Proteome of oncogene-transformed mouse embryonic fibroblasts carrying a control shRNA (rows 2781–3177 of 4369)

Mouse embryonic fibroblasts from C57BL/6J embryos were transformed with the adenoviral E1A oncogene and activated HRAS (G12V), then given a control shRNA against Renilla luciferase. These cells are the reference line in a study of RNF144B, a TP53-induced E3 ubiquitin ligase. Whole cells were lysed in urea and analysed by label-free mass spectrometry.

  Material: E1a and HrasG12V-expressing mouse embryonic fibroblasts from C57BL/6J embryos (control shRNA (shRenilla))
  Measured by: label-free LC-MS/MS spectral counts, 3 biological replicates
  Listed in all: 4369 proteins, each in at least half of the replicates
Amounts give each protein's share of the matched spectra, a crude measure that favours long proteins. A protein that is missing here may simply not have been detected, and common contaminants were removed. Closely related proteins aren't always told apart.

  Small ribosomal subunit protein uS7m (Mrps7): 89 ppm
  Arf-GAP with GTPase, ANK repeat and PH domain-containing protein 3 (Agap3): 89 ppm
  ATPase PAAT (Paat): 89 ppm
  pre-mRNA 3' end processing protein WDR33 (Wdr33): 89 ppm
  Syntaxin-7 (Stx7): 89 ppm
  Cystathionine gamma-lyase (Cth): 89 ppm
  ATP-dependent zinc metalloprotease YME1L1 (Yme1l1): 82 ppm
  Recombining binding protein suppressor of hairless (Rbpj): 81 ppm
  CD82 antigen (Cd82): 81 ppm
  N-acetylgalactosamine kinase (Galk2): 81 ppm
  Zinc finger FYVE domain-containing protein 16 (Zfyve16): 81 ppm
  LIM domain-containing protein 1 (Limd1): 81 ppm
  Kelch repeat and BTB domain-containing protein 2 (Kbtbd2): 81 ppm
  Protein FAM83H (Fam83h): 81 ppm
  Bifunctional coenzyme A synthase (Coasy): 81 ppm
  Fructose-2,6-bisphosphatase TIGAR (Tigar): 81 ppm
  Zinc finger SWIM domain-containing protein 8 (Zswim8): 81 ppm
  tRNA (adenine(58)-N(1))-methyltransferase catalytic subunit TRMT61A (Trmt61a): 81 ppm
  Prolyl-tRNA synthetase associated domain-containing protein 1 (Prorsd1): 81 ppm
  Acireductone dioxygenase (Adi1): 81 ppm
  Ribosomal protein S6 kinase beta-1 (Rps6kb1): 81 ppm
  Myotubularin-related protein 9 (Mtmr9): 81 ppm
  Copper transport protein ATOX1 (Atox1): 81 ppm
  Testis-expressed protein 30 (Tex30): 81 ppm
  Cytochrome b-245 chaperone 1 (Cybc1): 81 ppm
  Scaffold attachment factor B2 (Safb2): 81 ppm
  Dynactin subunit 5 (Dctn5): 81 ppm
  Probable U3 small nucleolar RNA-associated protein 11 (Utp11): 81 ppm
  V-type proton ATPase subunit F (Atp6v1f): 81 ppm
  Small nuclear ribonucleoprotein E (Snrpe): 81 ppm
  NFU1 iron-sulfur cluster scaffold homolog, mitochondrial (Nfu1): 81 ppm
  Ribose-5-phosphate isomerase (Rpia): 81 ppm
  Lon protease homolog 2, peroxisomal (Lonp2): 81 ppm
  Eukaryotic translation initiation factor 4E type 2 (Eif4e2): 81 ppm
  Cyclin-dependent kinase inhibitor 2A (Cdkn2a): 81 ppm
  DNA-directed RNA polymerase I subunit RPA43 (Polr1f): 81 ppm
  Proteasome assembly chaperone 2 (Psmg2): 81 ppm
  Trophoblast glycoprotein (Tpbg): 81 ppm
  Ubiquitin-conjugating enzyme E2 E2 (Ube2e2): 81 ppm
  Calcium-regulated heat stable protein 1 (Carhsp1): 81 ppm
  GTP-binding protein Rheb (Rheb): 81 ppm
  G kinase-anchoring protein 1 (Gkap1): 81 ppm
  Signal peptide peptidase (Hm13): 81 ppm
  U1 small nuclear ribonucleoprotein C (Snrpc): 81 ppm
  Erlin-1 (Erlin1): 81 ppm
  Ubiquitin-fold modifier-conjugating enzyme 1 (Ufc1): 81 ppm
  Histone-lysine N-methyltransferase EZH2 (Ezh2): 81 ppm
  Kelch-like ECH-associated protein 1 (Keap1): 81 ppm
  Secretory carrier-associated membrane protein 2 (Scamp2): 81 ppm
  Protein transport protein Sec61 subunit alpha isoform 1 (Sec61a1): 81 ppm
  Ras-related protein Rab-8B (Rab8b): 81 ppm
  Ribonuclease H2 subunit A (Rnaseh2a): 81 ppm
  Complement factor B (Cfb): 81 ppm
  tRNA (guanine-N(7)-)-methyltransferase (Mettl1): 81 ppm
  AP-3 complex subunit sigma-1 (Ap3s1): 81 ppm
  Alpha-galactosidase A (Gla): 81 ppm
  Ras-related protein Rab-12 (Rab12): 81 ppm
  COMM domain-containing protein 2 (Commd2): 81 ppm
  Ubiquitin conjugation factor E4 A (Ube4a): 81 ppm
  Heat shock-related 70 kDa protein 2 (Hspa2): 81 ppm
  U6 snRNA-associated Sm-like protein LSm3 (Lsm3): 81 ppm
  Beta-adducin (Add2): 81 ppm
  Septin-6 (Septin6): 81 ppm
  Protein OSCP1 (Oscp1): 81 ppm
  Integrator complex subunit 2 (Ints2): 81 ppm
  Pre-mRNA-splicing factor ISY1 homolog (Isy1): 81 ppm
  Cholesin (Chlsn): 81 ppm
  Conserved oligomeric Golgi complex subunit 3 (Cog3): 81 ppm
  Transmembrane emp24 domain-containing protein 5 (Tmed5): 81 ppm
  Phosphatase and actin regulator 4 (Phactr4): 81 ppm
  Dual specificity protein phosphatase (Dusp9): 81 ppm
  Signal peptidase complex catalytic subunit SEC11A (Sec11a): 81 ppm
  Thioredoxin-related transmembrane protein 1 (Tmx1): 81 ppm
  D-aminoacyl-tRNA deacylase 1 (Dtd1): 81 ppm
  Coiled-coil-helix-coiled-coil-helix domain-containing protein 2 (Chchd2): 81 ppm
  Ubiquitin-conjugating enzyme E2 D2 (Ube2d2): 81 ppm
  Alpha-endosulfine (Ensa): 81 ppm
  Integrator complex subunit 6 (Ints6): 81 ppm
  PHD finger-like domain-containing protein 5A (Phf5a): 81 ppm
  Cytosolic Fe-S cluster assembly factor NUBP2 (Nubp2): 81 ppm
  Cyclin-H (Ccnh): 81 ppm
  Glucocorticoid receptor (Nr3c1): 81 ppm
  Golgin subfamily A member 4 (Golga4): 81 ppm
  WASH complex subunit 1 (Washc1): 81 ppm
  Protein O-glucosyltransferase 1 (Poglut1): 81 ppm
  Partner of Y14 and mago (Pym1): 81 ppm
  DNA polymerase delta subunit 2 (Pold2): 81 ppm
  Histone H1.4 (H1-4): 81 ppm
  Large ribosomal subunit protein P1 (Rplp1): 81 ppm
  Persulfide dioxygenase ETHE1, mitochondrial (Ethe1): 81 ppm
  WW domain-binding protein 2 (Wbp2): 81 ppm
  COMM domain-containing protein 9 (Commd9): 81 ppm
  Armadillo repeat-containing protein 1 (Armc1): 81 ppm
  6-phosphofructo-2-kinase/fructose-2,6-bisphosphatase 2 (Pfkfb2): 81 ppm
  Mediator of RNA polymerase II transcription subunit 24 (Med24): 81 ppm
  Acyl-CoA dehydrogenase family member 11 (Acad11): 81 ppm
  Serine/threonine-protein phosphatase PP1-gamma catalytic subunit (Ppp1cc): 81 ppm
  Dual specificity protein phosphatase 3 (Dusp3): 81 ppm
  Protein sel-1 homolog 1 (Sel1l): 81 ppm
  Late secretory pathway protein AVL9 homolog (Avl9): 81 ppm
  Beclin-1 (Becn1): 81 ppm
  Large ribosomal subunit protein uL13m (Mrpl13): 81 ppm
  Tubulin-specific chaperone cofactor E-like protein (Tbcel): 81 ppm
  Splicing factor YJU2 (Yju2): 81 ppm
  Mitotic checkpoint serine/threonine-protein kinase BUB1 beta (Bub1b): 81 ppm
  Serine/threonine-protein phosphatase PP1-beta catalytic subunit (Ppp1cb): 81 ppm
  TOX high mobility group box family member 4 (Tox4): 81 ppm
  Peptidyl-prolyl cis-trans isomerase FKBP2 (Fkbp2): 81 ppm
  Putative phospholipase B-like 2 (Plbd2): 81 ppm
  Cyclin-L1 (Ccnl1): 81 ppm
  Sorting nexin-18 (Snx18): 81 ppm
  Ribosomal protein eL22-like 1 (Rpl22l1): 81 ppm
  tRNA N6-adenosine threonylcarbamoyltransferase (Osgep): 81 ppm
  V-type proton ATPase subunit D (Atp6v1d): 81 ppm
  Dephospho-CoA kinase domain-containing protein (Dcakd): 81 ppm
  ATP-dependent DNA helicase DDX31 (Ddx31): 81 ppm
  Armadillo repeat-containing X-linked protein 2 (Armcx2): 81 ppm
  SH3 domain-binding glutamic acid-rich-like protein 3 (Sh3bgrl3): 81 ppm
  Acyl-CoA 6-desaturase (Fads2): 81 ppm
  Neuronal pentraxin-1 (Nptx1): 81 ppm
  CDK5 regulatory subunit-associated protein 3 (Cdk5rap3): 81 ppm
  Translocation protein SEC62 (Sec62): 81 ppm
  Interferon-related developmental regulator 1 (Ifrd1): 81 ppm
  Methylmalonyl-CoA mutase, mitochondrial (Mmut): 81 ppm
  Prenylcysteine oxidase 1 (Pcyox1): 81 ppm
  Tetratricopeptide repeat protein 4 (Ttc4): 81 ppm
  Centrin-2 (Cetn2): 81 ppm
  Thioredoxin domain-containing protein 9 (Txndc9): 81 ppm
  Conserved oligomeric Golgi complex subunit 2 (Cog2): 81 ppm
  NADH dehydrogenase [ubiquinone] iron-sulfur protein 6, mitochondrial (Ndufs6): 81 ppm
  MICOS complex subunit Mic27 (Apool): 81 ppm
  Beta-adrenergic receptor kinase 1 (Grk2): 81 ppm
  Protein SCO2 homolog, mitochondrial (Sco2): 81 ppm
  SR-related and CTD-associated factor 8 (Scaf8): 80 ppm
  Tripeptidyl-peptidase 1 (Tpp1): 80 ppm
  Torsin-2A (Tor2a): 80 ppm
  Inhibitor of nuclear factor kappa-B kinase subunit alpha (Chuk): 80 ppm
  V-type proton ATPase subunit G 1 (Atp6v1g1): 80 ppm
  CD151 antigen (Cd151): 80 ppm
  U6 snRNA-associated Sm-like protein LSm7 (Lsm7): 80 ppm
  CCR4-NOT transcription complex subunit 11 (Cnot11): 80 ppm
  CST complex subunit TEN1 (Ten1): 80 ppm
  Guanine nucleotide-binding protein G(i) subunit alpha-3 (Gnai3): 80 ppm
  DNA replication complex GINS protein PSF3 (Gins3): 80 ppm
  Thymidine kinase, cytosolic (Tk1): 80 ppm
  Protein FAM136A (Fam136a): 80 ppm
  Nucleolar complex protein 4 homolog (Noc4l): 80 ppm
  Active breakpoint cluster region-related protein (Abr): 80 ppm
  Breast cancer anti-estrogen resistance protein 1 (Bcar1): 80 ppm
  Focadhesin (Focad): 80 ppm
  Signal recognition particle receptor subunit alpha (Srpra): 80 ppm
  Cartilage oligomeric matrix protein (Comp): 80 ppm
  RNA polymerase II-associated protein 1 (Rpap1): 80 ppm
  NAD(P)H-hydrate epimerase (Naxe): 80 ppm
  Heat shock 70 kDa protein 13 (Hspa13): 80 ppm
  DnaJ homolog subfamily C member 11 (Dnajc11): 80 ppm
  Serine/threonine-protein kinase PLK1 (Plk1): 80 ppm
  Tropomyosin alpha-3 chain (Tpm3): 80 ppm
  Damage-control phosphatase ARMT1 (Armt1): 80 ppm
  Beta-galactosidase (Glb1): 80 ppm
  [Pyruvate dehydrogenase (acetyl-transferring)] kinase isozyme 3, mitochondrial (Pdk3): 80 ppm
  ADP-ribosylation factor GTPase-activating protein 1 (Arfgap1): 80 ppm
  Methylcrotonoyl-CoA carboxylase beta chain, mitochondrial (Mccc2): 80 ppm, detected in 2 of 3
  Adipocyte plasma membrane-associated protein (Apmap): 80 ppm
  Targeting protein for Xklp2 (Tpx2): 80 ppm
  Proliferation marker protein Ki-67 (Mki67): 80 ppm, detected in 2 of 3
  Telomere-associated protein RIF1 (Rif1): 79 ppm, detected in 2 of 3
  Cyclin-T1 (Ccnt1): 73 ppm
  FHF complex subunit HOOK interacting protein 2A (Fhip2a): 73 ppm
  Lipid droplet-associated hydrolase (Ldah): 72 ppm
  Mediator of RNA polymerase II transcription subunit 23 (Med23): 72 ppm
  Apoptotic protease-activating factor 1 (Apaf1): 72 ppm
  Glomulin (Glmn): 72 ppm
  Translocon-associated protein subunit delta (Ssr4): 72 ppm
  GDP-fucose protein O-fucosyltransferase 2 (Pofut2): 72 ppm
  Sorting nexin-7 (Snx7): 72 ppm
  DNA excision repair protein ERCC-5 (Ercc5): 72 ppm
  MARCKS-related protein (Marcksl1): 72 ppm
  Kinesin-like protein KIF23 (Kif23): 72 ppm
  Cytospin-B (Specc1): 72 ppm
  UV excision repair protein RAD23 homolog A (Rad23a): 72 ppm
  Metallothionein-1 (Mt1): 72 ppm
  Heterogeneous nuclear ribonucleoprotein H3 (Hnrnph3): 72 ppm
  TBC1 domain family member 10A (Tbc1d10a): 72 ppm
  Nucleotide exchange factor SIL1 (Sil1): 72 ppm
  Vacuolar protein sorting-associated protein 26C (Vps26c): 72 ppm
  tRNA N(3)-cytidine methyltransferase METTL2 (Mettl2): 72 ppm
  Calcium/calmodulin-dependent protein kinase type II subunit gamma (Camk2g): 72 ppm
  Lysosomal acid phosphatase (Acp2): 72 ppm
  Gamma-soluble NSF attachment protein (Napg): 72 ppm
  RWD domain-containing protein 1 (Rwdd1): 72 ppm
  Serine hydrolase RBBP9 (Rbbp9): 72 ppm
  Cytochrome b-c1 complex subunit 6, mitochondrial (Uqcrh): 72 ppm
  Prefoldin subunit 4 (Pfdn4): 72 ppm
  E3 ubiquitin-protein ligase HERC2 (Herc2): 72 ppm
  Calcineurin subunit B type 1 (Ppp3r1): 72 ppm
  CDGSH iron-sulfur domain-containing protein 2 (Cisd2): 72 ppm
  ADP-ribosylation factor-like protein 8A (Arl8a): 72 ppm
  Cytochrome c1, heme protein, mitochondrial (Cyc1): 72 ppm
  Spermatid perinuclear RNA-binding protein (Strbp): 72 ppm
  Ribulose-phosphate 3-epimerase (Rpe): 72 ppm
  Nuclear distribution protein nudE homolog 1 (Nde1): 72 ppm
  Chromodomain-helicase-DNA-binding protein 8 (Chd8): 72 ppm
  Alpha-parvin (Parva): 72 ppm
  Adipose-secreted signaling protein (Adissp): 72 ppm
  Serine/threonine-protein phosphatase 6 regulatory ankyrin repeat subunit C (Ankrd52): 72 ppm
  Armadillo repeat-containing protein 6 (Armc6): 72 ppm
  KH homology domain-containing protein 4 (Khdc4): 72 ppm
  Ras suppressor protein 1 (Rsu1): 72 ppm
  Histone-lysine N-methyltransferase SETD1A (Setd1a): 72 ppm
  F-actin-uncapping protein LRRC16A (Carmil1): 72 ppm
  Glutathione S-transferase Mu 1 (Gstm1): 72 ppm
  Fatty acid CoA ligase Acsl3 (Acsl3): 72 ppm
  FRY like transcription coactivator (Fryl): 72 ppm
  Nucleolar protein 9 (Nop9): 72 ppm
  Mediator of RNA polymerase II transcription subunit 17 (Med17): 72 ppm
  Eukaryotic translation initiation factor 1A (Eif1a): 72 ppm
  Tetratricopeptide repeat protein 9A (Ttc9): 72 ppm
  Male-enhanced antigen 1 (Mea1): 72 ppm
  Mitochondrial import inner membrane translocase subunit Tim10 (Timm10): 72 ppm
  Glucose-induced degradation protein 8 homolog (Gid8): 72 ppm
  WW domain-containing adapter protein with coiled-coil (Wac): 72 ppm
  Something about silencing protein 10 (Utp3): 72 ppm
  Serine/threonine-protein phosphatase 4 regulatory subunit 3B (Ppp4r3b): 72 ppm
  BRISC and BRCA1-A complex member 1 (Babam1): 72 ppm
  Tubulin alpha-4A chain (Tuba4a): 72 ppm
  Centrosomal protein of 170 kDa protein B (Cep170b): 72 ppm
  Conserved oligomeric Golgi complex subunit 5 (Cog5): 72 ppm
  Protein CUSTOS (Custos): 72 ppm
  Reactive oxygen species modulator 1 (Romo1): 72 ppm
  DNA-directed RNA polymerase II subunit RPB9 (Polr2i): 72 ppm
  Collagen alpha-1(I) chain (Col1a1): 72 ppm
  Friend virus susceptibility 1 (2410002F23Rik): 72 ppm
  Ubiquitin domain-containing protein UBFD1 (Ubfd1): 72 ppm
  Immunity-related GTPase family M protein 1 (Irgm1): 72 ppm
  Putative E3 ubiquitin-protein ligase UBR7 (Ubr7): 72 ppm
  General transcription factor 3C polypeptide 4 (Gtf3c4): 72 ppm
  Coilin (Coil): 72 ppm
  Gasdermin-E (Gsdme): 72 ppm
  Very-long-chain (3R)-3-hydroxyacyl-CoA dehydratase 3 (Hacd3): 72 ppm
  Secretory carrier-associated membrane protein 1 (Scamp1): 72 ppm
  Lysosomal acid glucosylceramidase (Gba1): 72 ppm
  Kinetochore protein Spc25 (Spc25): 72 ppm
  Isobutyryl-CoA dehydrogenase, mitochondrial (Acad8): 72 ppm
  NADH dehydrogenase [ubiquinone] 1 beta subcomplex subunit 7 (Ndufb7): 72 ppm
  N-acylneuraminate-9-phosphatase (Nanp): 72 ppm
  DNA topoisomerase 2-binding protein 1 (Topbp1): 72 ppm
  Motile sperm domain-containing protein 2 (Mospd2): 72 ppm
  Protein regulator of cytokinesis 1 (Prc1): 72 ppm
  Large ribosomal subunit protein uL14m (Mrpl14): 72 ppm
  RNA ligase 1 (Rlig1): 72 ppm
  UBX domain-containing protein 4 (Ubxn4): 72 ppm
  Fas apoptotic inhibitory molecule 1 (Faim): 72 ppm
  Splicing factor 3B subunit 5 (Sf3b5): 72 ppm
  STING ER exit protein (Steep1): 72 ppm
  Stromal cell-derived factor 2-like protein 1 (Sdf2l1): 72 ppm
  Aurora kinase B (Aurkb): 72 ppm
  Protein arginine N-methyltransferase 7 (Prmt7): 72 ppm
  Allograft inflammatory factor 1-like (Aif1l): 72 ppm
  Leucine zipper protein 1 (Luzp1): 72 ppm
  Syntenin-1 (Sdcbp): 72 ppm
  N-alpha-acetyltransferase 30 (Naa30): 72 ppm
  Cytochrome c oxidase subunit NDUFA4 (Ndufa4): 72 ppm
  EKC/KEOPS complex subunit GON7 (Gon7): 72 ppm
  Tetratricopeptide repeat protein 5 (Ttc5): 72 ppm
  Signal transducer and transcription activator 6 (Stat6): 72 ppm
  N-terminal Xaa-Pro-Lys N-methyltransferase 1 (Ntmt1): 72 ppm
  EH domain-binding protein 1-like protein 1 (Ehbp1l1): 72 ppm
  Cysteine-rich protein 2 (Crip2): 72 ppm
  NADH dehydrogenase [ubiquinone] 1 alpha subcomplex subunit 13 (Ndufa13): 72 ppm
  GMP reductase 1 (Gmpr): 72 ppm
  Nonsense-mediated mRNA decay factor SMG9 (Smg9): 72 ppm
  Histone H1.5 (H1-5): 72 ppm
  Multiple coagulation factor deficiency protein 2 homolog (Mcfd2): 72 ppm
  RNA-binding protein 33 (Rbm33): 72 ppm
  Cyclin-dependent kinases regulatory subunit 2 (Cks2): 72 ppm
  Endoribonuclease Dicer (Dicer1): 72 ppm
  Interferon regulatory factor 2-binding protein 2 (Irf2bp2): 72 ppm
  High affinity cationic amino acid transporter 1 (Slc7a1): 72 ppm
  E3 ubiquitin-protein ligase PPP1R11 (Ppp1r11): 72 ppm
  WD repeat domain phosphoinositide-interacting protein 4 (Wdr45): 72 ppm
  Alpha-1,6-mannosyl-glycoprotein 2-beta-N-acetylglucosaminyltransferase (Mgat2): 72 ppm
  Transcriptional repressor NF-X1 (Nfx1): 72 ppm
  Ras-related protein Ral-A (Rala): 72 ppm
  Acyl-coenzyme A thioesterase 8 (Acot8): 72 ppm
  G patch domain-containing protein 8 (Gpatch8): 72 ppm
  ATPase family AAA domain-containing protein 3A (Atad3a): 72 ppm
  Carnosine N-methyltransferase (Carnmt1): 72 ppm
  Ras-related protein Rab-23 (Rab23): 72 ppm
  Ubiquitin-conjugating enzyme E2 R2 (Ube2r2): 72 ppm
  Band 4.1-like protein 1 (Epb41l1): 72 ppm
  Zinc finger CCCH type containing 7B (Zc3h7b): 72 ppm
  Glucosamine-6-phosphate deaminase 2 (Gnpda2): 72 ppm
  Protein transport protein Sec61 subunit beta (Sec61b): 72 ppm
  NADH dehydrogenase [ubiquinone] 1 alpha subcomplex subunit 5 (Ndufa5): 72 ppm
  WD repeat domain phosphoinositide-interacting protein 2 (Wipi2): 72 ppm
  DNA replication complex GINS protein SLD5 (Gins4): 72 ppm
  Cytohesin-2 (Cyth2): 72 ppm
  Pre-mRNA-splicing regulator WTAP (Wtap): 72 ppm
  Muskelin (Mkln1): 72 ppm
  Delta-1-pyrroline-5-carboxylate dehydrogenase, mitochondrial (Aldh4a1): 72 ppm
  Large ribosomal subunit protein mL41 (Mrpl41): 72 ppm
  Splicing regulatory glutamine/lysine-rich protein 1 (Srek1): 72 ppm
  Mitochondrial glutamate carrier 1 (Slc25a22): 72 ppm
  G-protein-signaling modulator 1 (Gpsm1): 72 ppm
  ATP synthase F(0) complex subunit e, mitochondrial (Atp5me): 72 ppm
  Melanoma-associated antigen E1 (Magee1): 71 ppm
  Gamma-adducin (Add3): 71 ppm
  Integrin beta-3 (Itgb3): 71 ppm
  Peflin (Pef1): 71 ppm
  NADH dehydrogenase [ubiquinone] 1 alpha subcomplex subunit 12 (Ndufa12): 71 ppm
  Transcription factor JunB (Junb): 71 ppm
  Rho guanine nucleotide exchange factor 5 (Arhgef5): 71 ppm
  TSC22 domain family protein 2 (Tsc22d2): 71 ppm
  Small ribosomal subunit protein uS5m (Mrps5): 71 ppm
  Sterol O-acyltransferase 1 (Soat1): 71 ppm
  DNA polymerase delta subunit 3 (Pold3): 71 ppm
  Small ribosomal subunit protein mS29 (Dap3): 71 ppm
  Serine/threonine-protein phosphatase CPPED1 (Cpped1): 71 ppm
  Endoplasmic reticulum aminopeptidase 1 (Erap1): 71 ppm
  Mediator of RNA polymerase II transcription subunit 20 (Med20): 71 ppm
  Protein prenyltransferase alpha subunit repeat containing 1 (Ptar1): 71 ppm
  GPI-anchor transamidase component PIGS (Pigs): 71 ppm
  E3 ubiquitin-protein transferase MAEA (Maea): 71 ppm
  Ras GTPase-activating protein 2 (Rasa2): 71 ppm, detected in 2 of 3
  Ubiquitin-conjugating enzyme E2 Q1 (Ube2q1): 71 ppm
  Flotillin-1 (Flot1): 71 ppm
  Ceramide transfer protein (Cert1): 71 ppm
  Ras-related protein Rab-9A (Rab9a): 71 ppm
  Magnesium-dependent phosphatase 1 (Mdp1): 71 ppm
  Protein LSM12 (Lsm12): 71 ppm
  WAS/WASL-interacting protein family member 2 (Wipf2): 71 ppm
  Junctional adhesion molecule A (F11r): 71 ppm
  Beta-arrestin-2 (Arrb2): 71 ppm
  tRNA (guanine(37)-N(1))-methyltransferase (Trmt5): 71 ppm
  Rapamycin-insensitive companion of mTOR (Rictor): 71 ppm
  Small ribosomal subunit protein mS40 (Mrps18b): 71 ppm
  Synergin gamma (Synrg): 71 ppm, detected in 2 of 3
  Nucleolar MIF4G domain-containing protein 1 (Nom1): 64 ppm
  Golgin subfamily A member 1 (Golga1): 63 ppm, detected in 2 of 3
  RNA binding motif protein 6 (Rbm6): 63 ppm
  Nucleoside diphosphate kinase, mitochondrial (Nme4): 63 ppm
  5'-nucleotidase domain-containing protein 1 (Nt5dc1): 63 ppm
  Ubiquitin-conjugating enzyme E2 R1 (Cdc34): 63 ppm
  Phosphatidylinositol-3,5-bisphosphate 3-phosphatase MTMR2 (Mtmr2): 63 ppm
  E3 ubiquitin-protein ligase TRIM56 (Trim56): 63 ppm
  Transmembrane emp24 domain-containing protein 1 (Tmed1): 63 ppm
  Protein Abitram (Abitram): 63 ppm
  Tax1-binding protein 1 homolog (Tax1bp1): 63 ppm
  MOB kinase activator 1A (Mob1a): 63 ppm
  Zinc finger protein 706 (Znf706): 63 ppm
  Protein PAT1 homolog 1 (Patl1): 63 ppm
  Serine/threonine-protein phosphatase 6 regulatory ankyrin repeat subunit A (Ankrd28): 63 ppm
  Protein canopy homolog 3 (Cnpy3): 63 ppm
  Adrenodoxin, mitochondrial (Fdx1): 63 ppm
  Ras-related protein Rab-18 (Rab18): 63 ppm
  Mitochondrial carrier homolog 1 (Mtch1): 63 ppm
  RNA exonuclease 4 (Rexo4): 63 ppm
  Extracellular matrix protein 1 (Ecm1): 63 ppm
  tRNA-dihydrouridine(47) synthase [NAD(P)(+)]-like (Dus3l): 63 ppm
  RNA-binding protein 5 (Rbm5): 63 ppm
  Chromosome alignment-maintaining phosphoprotein 1 (Champ1): 63 ppm
  Plexin-A1 (Plxna1): 63 ppm
  Dehydrogenase/reductase SDR family member 1 (Dhrs1): 63 ppm
  Glutaredoxin-related protein 5, mitochondrial (Glrx5): 63 ppm
  LIM domain-containing protein 2 (Limd2): 63 ppm
  U6 snRNA-associated Sm-like protein LSm1 (Lsm1): 63 ppm
  Ubiquitin carboxyl-terminal hydrolase CYLD (Cyld): 63 ppm
  EEF1A lysine methyltransferase 1 (Eef1akmt1): 63 ppm
  Nonsense-mediated mRNA decay factor SMG8 (Smg8): 63 ppm
  Activating signal cointegrator 1 complex subunit 2 (Ascc2): 63 ppm
  Histone H1.1 (H1-1): 63 ppm
  Selenoprotein F (Selenof): 63 ppm
  Poly(rC)-binding protein 4 (Pcbp4): 63 ppm
  Protein KRI1 homolog (Kri1): 63 ppm
  Beta-2-microglobulin (B2m): 63 ppm
  Embigin (Emb): 63 ppm
  COMM domain-containing protein 8 (Commd8): 63 ppm
  Protein PALS1 (Pals1): 63 ppm
  Microtubule-associated protein 1 light chain 3 alpha (Map1lc3a): 63 ppm
  Phosphatidylinositol-3-phosphate phosphatase MTMR1 (Mtmr1): 63 ppm
  TBC1 domain family member 1 (Tbc1d1): 63 ppm
  EH domain-containing protein 2 (Ehd2): 63 ppm
  Neural cell adhesion molecule 1 (Ncam1): 63 ppm
  Vesicle-associated membrane protein 4 (Vamp4): 63 ppm
  Potassium channel tetramerisation domain containing 17 (Kctd17): 63 ppm
  E3 ubiquitin-protein ligase RNF181 (Rnf181): 63 ppm
  Putative hydrolase DDAH2 (Ddah2): 63 ppm
  PRKR-interacting protein 1 (Prkrip1): 63 ppm
  Ferritin heavy chain (Fth1): 63 ppm
  Serine palmitoyltransferase 2 (Sptlc2): 63 ppm
  Mannose-P-dolichol utilization defect 1 protein (Mpdu1): 63 ppm
  Protein archease (Zbtb8os): 63 ppm
  Ankyrin repeat and KH domain containing 1 (Ankhd1): 63 ppm
  Neogenin (Neo1): 63 ppm
  Guanine nucleotide-binding protein G(I)/G(S)/G(T) subunit beta-1 (Gnb1): 63 ppm
  Rac GTPase-activating protein 1 (Racgap1): 63 ppm